# Fjoh_1266 – Outer membrane efflux protein, Flavobacterium johnsoniae

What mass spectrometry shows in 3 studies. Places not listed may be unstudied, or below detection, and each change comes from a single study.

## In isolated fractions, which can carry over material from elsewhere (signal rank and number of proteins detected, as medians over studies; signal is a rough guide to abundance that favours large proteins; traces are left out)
- cultured cells, membranes | #240 of 1800 (1 study)
- cultured cells, outer membrane | #260 of 1800 (1 study)

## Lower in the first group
- membranes of Flavobacterium johnsoniae UW101 bamA depletion strain grown in CYE medium | BamA depletion (aTC removed 6 h) vs BamA induced (with aTC) | 3.3x (n=3)